== LAMA2, Laminin subunit alpha-2 in Macaca mulatta [F7H3A8] ==

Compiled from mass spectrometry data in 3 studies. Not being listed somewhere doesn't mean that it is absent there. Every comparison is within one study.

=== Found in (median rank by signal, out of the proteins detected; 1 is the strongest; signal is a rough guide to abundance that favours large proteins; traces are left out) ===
heart  rank 350 of 3300 (1 study)
skeletal muscle  rank 490 of 2000 (1 study)
cerebrospinal fluid  rank 300 of 750 (1 study)
adrenal gland  rank 1100 of 7100 (1 study)
hypothalamus  rank 1100 of 6100 (1 study)
pituitary gland  rank 1400 of 7200 (1 study)
thyroid gland  rank 1300 of 5000 (1 study)
ovary  rank 1700 of 4400 (1 study)
carotid artery  rank 1800 of 4500 (1 study)
stomach  rank 2400 of 6600 (1 study)
facial skin  rank 1900 of 3400 (1 study)
pancreas  rank 2500 of 5300 (1 study)
frontal pole  rank 3000 of 6000 (1 study)
superior temporal gyrus  rank 3000 of 6000 (1 study)
uterus  rank 2800 of 4800 (1 study)
supramarginal gyrus  rank 3500 of 6200 (1 study)
hippocampus  rank 3500 of 5800 (1 study)

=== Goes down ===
gestation day 110 vs day 85 [albumin-depleted amniotic fluid from pregnant rhesus macaques]: 6.9× (n=7)
gestation day 135 vs day 85 [albumin-depleted amniotic fluid from pregnant rhesus macaques]: 6.8× (n=7)